== Card19 (Caspase recruitment domain family, member 19) in Rattus norvegicus ==

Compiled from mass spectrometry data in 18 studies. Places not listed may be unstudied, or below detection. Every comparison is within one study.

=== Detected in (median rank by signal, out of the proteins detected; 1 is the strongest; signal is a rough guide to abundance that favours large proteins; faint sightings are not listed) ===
  INS-1E cells  rank 2600 of 10000 (1 study)
  Sertoli cells  rank 1800 of 4400 (1 study)
  kidney  rank 2400 of 7300 (3 studies, 2400 to 2800)
  heart left ventricle  rank 2100 of 3600 (2 studies, 2000 to 2100)
  left ventricle  rank 2800 of 5400 (1 study)
  kidney tubules  rank 3000 of 5900 (1 study)
  heart  rank 2700 of 4600 (5 studies, 1700 to 3500)
  cardiomyocytes  rank 2500 of 4000 (1 study)
  NR8383 cells  rank 3400 of 6000 (1 study)
  atrial cardiomyocytes  rank 2900 of 4400 (1 study)
  spermatocytes  rank 3000 of 4300 (1 study)
  right atrium  rank 3500 of 5700 (1 study)
  bone marrow mesenchymal stromal cells  rank 4100 of 7300 (1 study)
  glomerulus  rank 3900 of 6200 (1 study)
  left atrium  rank 3700 of 5600 (1 study)
  right ventricle  rank 3700 of 5300 (1 study)

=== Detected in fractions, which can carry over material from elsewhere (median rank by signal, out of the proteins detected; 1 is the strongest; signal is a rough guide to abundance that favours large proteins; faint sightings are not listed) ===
  INS-1E cells, nucleus  rank 750 of 9300 (1 study)
  INS-1E cells, membranes  rank 2300 of 9300 (1 study)

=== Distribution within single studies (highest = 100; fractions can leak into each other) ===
  fractions of INS-1E cells: nucleus 100, membranes 16, whole 14

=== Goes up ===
  angiotumoroids of primary rat breast tumor cells co-cultured with adipose-derived microvascular fragments in low-attachment culture vs spheroids of primary rat breast tumor cells grown in low-attachment culture; angiotumoroid (tumor cells plus microvascular fragments) vs tumor cell spheroid: 2-fold (n=4)

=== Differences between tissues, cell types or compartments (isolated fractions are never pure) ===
  Rattus norvegicus INS-1E cells; nucleus vs total lysate: 7-fold higher (n=3)
  heart tissue of rats; left atrium vs left ventricle: 1.8-fold lower (n=3)
  Rattus norvegicus; lung vs kidney: 2.8-fold lower (n=4)